## Protein content of mesangial cells isolated from healthy mouse glomeruli [1-386 of 3482]

Mesangial cells sit between the capillary loops of the kidney glomerulus, where they provide structural support, contract much like smooth muscle cells and produce matrix. Here mesangial cells were separated from the other glomerular cell types of healthy mice and their whole proteome was measured.

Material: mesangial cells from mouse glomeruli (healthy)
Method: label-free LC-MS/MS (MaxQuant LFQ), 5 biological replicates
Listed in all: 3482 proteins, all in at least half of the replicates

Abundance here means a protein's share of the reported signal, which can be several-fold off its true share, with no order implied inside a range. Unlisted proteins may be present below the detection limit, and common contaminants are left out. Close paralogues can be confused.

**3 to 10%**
Actg1
Flna
H4c1
Myh9

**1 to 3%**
Actn4
H1-2
H2ac20/Hist2h2aa1
H2bc4/H2bc9/H2bc18/…
H3-3a/H3-5
Lmna
Myh10
Tln1
Vcl

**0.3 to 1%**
Aldh2
Anxa2
Atp1a1
Atp5f1a
Atp5f1b
Cald1
Cltc
Des
Eef1a1
Fermt2
Fhl2
Gapdh
H1-0
H1-4
Hsp90ab1
Hspa8
Itgb1
Lmnb1
Msn
Myl12a
Myl6
Myo1d
Nt5e
Pls3
Rps27a/Uba52/Ubb/…
Sorbs2
Sptan1
Sptbn1
Tpm3
Tpm4
Tuba1a/Tuba3a
Tubb4b/Tubb4a
Vim
Ywhaz

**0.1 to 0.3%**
Aco2
Actc1/Acta2/Acta1/…
Actn1
Actr3
Ahnak
Aldoa
Anxa1
Anxa5
Anxa6
Ap2b1
Atp2a2
Calr
Cfl1
Col6a1
Col6a3
Cs
Csrp1
Cyb5r3
Dpysl2
Dync1h1
Eef2
Ehd3
Eno1
Ephx1
Flnb
Glud1
Gm6793
Gnai2
Gnb2
Gsn
Gstm1
Gstm2
H1-3
H1-5
Hadha
Hk1
Hmgb1
Hnrnpa2b1
Hnrnpk
Hnrnpl
Hnrnpu
Hp1bp3
Hsp90b1
Hspa5
Hspd1
Idh2
Ilk
Iqgap1
Itga1
Itga8
Itpr1
Lamb2
Lamc1
Lmcd1
Lmnb2
Lmo7
Macroh2a1
Mdh1
Mdh2
Mecp2
Mtx2
Mylk
Myo1b
Myo1c
Ncl
Numa1
P4hb
Parva
Pdia3
Plec
Ppia
Prdx1
Rap1a
Septin11
Septin7
Sfpq
Slc12a2
Slc25a3
Slc25a4
Slc25a5
Tagln2
Tkt
Tns1
Tns3
Tpm1
Uqcrc2
Vcp
Vdac1
Vdac2
Ywhab
Ywhae
Ywhaq

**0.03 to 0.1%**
Acaa2
Acadl
Acadm
Acadvl
Acat1
Acsm2
Actr2
Ahcy
Akr1b1
Aldh6a1
Ano1
Anp32a
Ap2a1
Ap2a2
Ap2m1
Arf1/Arf3
Arhgap1
Arhgdia
Arpc1b
Arpc2
Arpc4
Atp1b3
Atp5f1c
Atp5po
Bcam
Blmh
Cacna2d1
Calm1
Canx
Cap1
Capn2
Capza2
Capzb
Cdc42
Chd2
Ckap4
Clic4
Col6a2
Coro1b
Coro1c
Cp
Cpm
Crip2
Cse1l
Cttn
Cyfip1
Daam2
Dbn1
Ddx1
Ddx39b
Ddx3x/D1Pas1
Ddx5
Dhx9
Dlat
Dld
Dlst
Dnm2
Eef1g
Ehd4
Eif3a
Eif4a1
Eif4a3
Epb41l2
Esyt1
Etfa
Etfb
Farp1
Fh
Fhl1
Fhl3
Ftl1
Ganab
Gdi2
Gja5
Gnb1
Got2
Gpi
Gstp1/Gstp2
Gucy1a1
Gucy1b1
H1-1
H2az2/H2az1
Hadhb
Hip1
Hnrnpa0
Hnrnpa1
Hnrnpd
Hnrnpf
Hnrnph1
Hnrnpm
Hnrnpr
Hnrnpul2
Hsp90aa1
Hspa12a
Hspa9
Hyou1
Idh1
Immt
Itga3
Kank4
Lama5
Lamb1
Lasp1
Ldha
Ldhb
Lima1
Lims1
Lpp
Lrp1
Macf1
Macroh2a2
Mb
Mndal
Mprip
Mtap
Myh14
Myl12b
Myl9
Myo18a
Myo1e
Myo6
Naalad2
Nckap1
Ndufs1
Nes
Nherf2
Nid1
Nme2
Nnt
Nono
Npm1
Ogdh
Pawr
Pcbp1
Pdgfrb
Pdha1
Pdhb
Pdia4
Pdia6
Pdlim7
Pfn1
Pgam1
Pgk1
Pgrmc1
Phb2
Pkm
Ppib
Ppp1ca
Ppp1r12a
Ppp2r1a
Prpf8
Ptbp1
Pura
Pygm
Rab11b
Rab14
Rab1a
Rab6a
Rab7a
Rac1/Rac3
Rack1
Rai14
Ran/Rasl2-9
Rhoa
Rock2
Rpl10a
Rpl12
Rpl13
Rpl17
Rpl18
Rpl23a
Rpl27
Rpl3
Rpl4
Rpl5
Rpl6
Rpl7
Rpl7a
Rpl8
Rpl9
Rplp0
Rpn1
Rpn2
Rps11
Rps14
Rps16
Rps18
Rps2
Rps3
Rps3a
Rps4x
Rps8
Rps9
Rras
Rras2
Rrbp1
Rsu1
Samhd1
Sdha
Septin2
Septin4
Septin8
Septin9
Serpinb1a
Serpinh1
Smarcc2
Smc1a
Smc3
Snrnp200
Sntb2
Sod1
Sorbs1
Srsf1
Srsf3
Ssb
Stip1
Sucla2
Sun2
Taldo1
Tardbp
Tgfb1i1
Tjp1
Tjp2
Tln2
Tmod3
Tmpo
Tns2
Top2b
Tpi1
Tpm2
Tpm3-rs7
Tpr
Tubb5
Tufm
Uaca
Uba1
Uggt1
Uqcrc1
Utrn
Vasp
Vdac3
Vps35
Wdr1
Ywhag
Ywhah
Zc3h7b
Zyx

Cytoskeletal and contractile proteins lead the list, including non-muscle myosin-9, filamin-A, vinculin, talin-1, caldesmon, Fhl2 and desmin, in keeping with the smooth-muscle-like character of mesangial cells. Histones are also prominent. The podocyte protein podocalyxin appears only at a low level.